**Danio rerio ndufa13 (NADH dehydrogenase [ubiquinone] 1 alpha subcomplex subunit 13)**

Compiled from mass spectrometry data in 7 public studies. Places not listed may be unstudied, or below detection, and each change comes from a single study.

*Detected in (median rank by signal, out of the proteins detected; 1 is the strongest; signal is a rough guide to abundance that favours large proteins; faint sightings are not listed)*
- liver  no. 390 of 5200 (1 study)
- sperm  no. 880 of 4700 (1 study)
- heart ventricle  no. 280 of 440 (1 study)
- PAC2 cells  no. 1100 of 6400 (1 study)
- tectum and habenula  no. 400 of 720 (1 study)
- medulla oblongata  no. 390 of 580 (1 study)

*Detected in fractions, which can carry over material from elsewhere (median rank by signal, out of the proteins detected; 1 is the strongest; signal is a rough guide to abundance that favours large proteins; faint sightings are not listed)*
- skeletal muscle, mitochondria  no. 120 of 1100 (1 study)
- retina photoreceptors, outer segments  no. 270 of 1000 (1 study)